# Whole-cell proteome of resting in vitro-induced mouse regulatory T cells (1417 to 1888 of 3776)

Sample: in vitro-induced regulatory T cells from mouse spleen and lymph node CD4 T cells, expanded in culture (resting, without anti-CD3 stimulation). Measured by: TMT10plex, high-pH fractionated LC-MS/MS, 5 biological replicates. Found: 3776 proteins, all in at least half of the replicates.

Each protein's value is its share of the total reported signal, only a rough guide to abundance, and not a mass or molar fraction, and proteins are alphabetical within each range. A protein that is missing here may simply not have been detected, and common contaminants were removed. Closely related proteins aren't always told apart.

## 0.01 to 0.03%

• 1110059G10Rik
• Aak1
• Abi3
• Acat2
• Aco1
• Acot9/Acot10
• Afg2a
• Afg3l2
• Agfg1
• Akr1a1
• Aldh3a2
• Alkbh5
• Ambra1
• Ap2m1
• Apex1
• Arf5
• Arl6ip6
• Arsb
• Aspscr1
• Atp6v1a
• Atrx
• Atxn3
• Bax
• Bcat2
• Bud31
• Cc2d1a
• Cd2bp2
• Cdc20
• Cdkn2aip
• Cenpc
• Cic
• Cluh
• Cmpk1
• Cmtr1
• Cnot1
• Copb1
• Cops2
• Cox5b
• Cpsf1
• Cpsf2
• Crkl
• Crybg1
• Ctc1
• Ctu2
• Cux1
• Dcaf8
• Ddx20
• Ddx27
• Ddx39a
• Ddx54
• Dennd1c
• Dhfr
• Dhx33
• Dip2b
• Dis3l2
• Dnaja2
• Dnaja3
• Dnajc11
• Dnmbp
• Dnttip1
• Dpm1
• Dpp9
• Edc3
• Eef1akmt1
• Eif3f
• Eif5b
• Eml2
• Eno3
• Erp44
• Ethe1
• Exosc4
• Exosc8
• Faf1
• Fah
• Fam193a
• Farsa
• Fau
• Fcho1
• Fdps
• Fech
• Flot1
• Fsd1l
• Gbp5
• Gigyf1
• Gimap1
• Git1
• Gmppb
• Gmpr2
• Gmps
• Gnl1
• Golim4
• Gpatch8
• Gsto1
• H6pd
• Hells
• Herc1
• Hk2
• Hmgn1
• Hmgn5
• Hnrnpr
• Hprt1
• Hspa14
• Il2ra
• Il2rg
• Ints3
• Isg20l2
• Iws1
• Katnb1
• Kdsr
• Kif13b
• Kif15
• Kif2c
• Kmt2d
• Lars1
• Lemd2
• Lin54
• Lman1
• Lsm2
• Lsm3
• Madd
• Maged2
• Man2b1
• Map2k2
• Map2k4
• Mccc1
• Mrpl24
• Mrpl58
• Mrps30
• Msh2
• Mtarc2
• Mtch1
• Naglu
• Ncbp1
• Ncf1
• Ncoa2
• Ndufa10
• Ndufb6
• Ndufs8
• Nipbl
• Nmi
• Noa1
• Nop58
• Npm3
• Nr3c1
• Nsrp1
• Nubp2
• Nudt5
• Nup133
• Otub1
• Pank2
• Pard3
• Parp10
• Pdcd2
• Pelo
• Phf2
• Phf6
• Pi4ka
• Pikfyve
• Plcb3
• Plcl2
• Plekhf2
• Pml
• Pms2
• Pola2
• Pop1
• Ppie
• Ppil1
• Ppp6c
• Prcc
• Prep
• Psmb1
• Psmd5
• Psmd9
• Psme3ip1
• Ptgfrn
• Ptrh2
• Pycard
• Rab1b
• Ralbp1
• Ranbp1
• Rasa1
• Rbbp4
• Rbbp6
• Rbm22
• Rbm39
• Rbpj
• Rcsd1
• Rhoc
• Rnf181
• Rock2
• Rps6ka3
• Rrm1
• Rrm2
• Rrs1
• Sec11a
• Sec23b
• Sec24a
• Septin11
• Serf2
• Sh3gl1
• Sin3a
• Sipa1
• Sipa1l1
• Slain2
• Slc39a7
• Smarcd2
• Smpdl3a
• Snrpe
• Sp4
• Sphk2
• Spout1
• Srcap
• Srf
• Srm
• Srp54
• Stag2
• Stat5b
• Stx4
• Syf2
• Synrg
• Szrd1
• Taok3
• Tbc1d10b
• Tbc1d10c
• Tbcd
• Tdrd3
• Terf2
• Thop1
• Tia1
• Tjp2
• Tle3
• Tmx1
• Tomm20
• Tpm1
• Triobp
• Trir
• Trmt112
• Tsn
• Ttll12
• Txlna
• Tyk2
• U2af2
• Uap1l1
• Uba5
• Ubash3a
• Ube4b
• Ubqln1
• Ubxn6
• Uchl3
• Ugp2
• Unc13d
• Upf3b
• Vapa
• Vcf1
• Wrnip1
• Xpo7
• Zc3h15
• Zc3h18
• Zcchc8

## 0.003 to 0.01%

• Acadvl
• Acp1
• Actn1
• Actr5
• Adpgk
• Adprh
• Akap9
• Anapc1
• Ankrd44
• Ankzf1
• Apmap
• Apobec3
• Arfgap1
• Arhgap1
• Arhgap27
• Arhgef6
• Arid2
• Arl8b/Arl8a
• Atf1
• Atl2
• Atp2b1
• Atxn2
• Aven
• B2m
• Bicd2
• Blvra
• Bmp2k
• C2cd2l
• Casc3
• Cbr1
• Cdca7
• Cdca8
• Cdk1
• Cenpa
• Cep192
• Chd2
• Chd8
• Ckap2
• Clint1
• Clns1a
• Cox6c
• Csrp1
• Ctcf
• Ctsd
• Cyb5b
• Cyb5r3
• Cyth4
• Dctn2
• Ddt
• Derl1
• Dhx30
• Diaph2
• Dnajb6
• Dpy19l1
• Drap1
• Drg1
• Drg2
• Dus3l
• Ei24
• Eif2b5
• Eif2s3y
• Elmo1
• Emc2
• Eml4
• Etf1
• Exosc2
• Fis1
• Fmr1
• Galk2
• Gbp3
• Gls
• Golga3
• Gphn
• Gss
• Gtf2b
• Gusb
• Hars2
• Hjurp
• Hook3
• Hsd17b10
• Htt
• Igbp1
• Inf2
• Inpp5b
• Irf2bp2
• Itsn2
• Kcnab2
• Kdm6a
• Khnyn
• Kif20a
• Kif22
• Kin
• Klc4
• Kpna4
• Kri1
• Lad1
• Larp7
• Ldhb
• Lmf2
• Lpcat1
• Lrrc40
• Lrrc8c
• Luzp1
• Map6
• Map7
• Mapkapk3
• Mindy1
• Mlf2
• Mndal
• Mrpl13
• Mrpl45
• Mtmr1
• Mtmr6
• Myo1e
• Nabp1
• Ncstn
• Ndufb4
• Nek7
• Nelfa
• Nfkbil1
• Nfs1
• Nif3l1
• Nifk
• Nmt1
• Nom1
• Nrdc
• Nsd3
• Ntpcr
• Nup155
• Nup188
• Odf2
• Otulin
• P4ha1
• Papola
• Pbk
• Pbxip1
• Pcf11
• Pcnt
• Pes1
• Phactr2
• Pigt
• Polr2c
• Ppp1r12c
• Ppp2r5d
• Pqbp1
• Prkcd
• Prp4k
• Prpf38b
• Psma4
• Psmd13
• Psme3
• Ptpn11
• Rab11fip1
• Rab21
• Rab39a
• Rabac1
• Rabep2
• Rars2
• Rbm17
• Rbm19
• Rfc2
• Ring1
• Rnf213
• Rras2
• Rrp1
• Rrp12
• Sash3
• Sde2
• Setd2
• Sgpp1
• Sgta
• Sh3bgrl
• Slc16a3
• Slc4a2
• Slc7a5
• Smarca2
• Smc6
• Son
• Spag7
• Spag9
• Spen
• Stk39
• Tax1bp1
• Tbc1d17
• Tent4b
• Thoc1
• Thumpd3
• Tmem109
• Tnks1bp1
• Tnrc6b
• Tom1
• Tpt1
• Trim34a/Trim34b
• Trim56
• Trmt1
• Tssc4
• Tubb2a
• Txnrd1
• Ube2r2
• Ube2v2
• Ubr4
• Uchl5
• Uso1
• Utp3
• Vapb
• Vps11
• Vrk2
• Wdr46
• Ythdf3
• Zc3h7b
• Zfr
• Zmpste24
• Znf830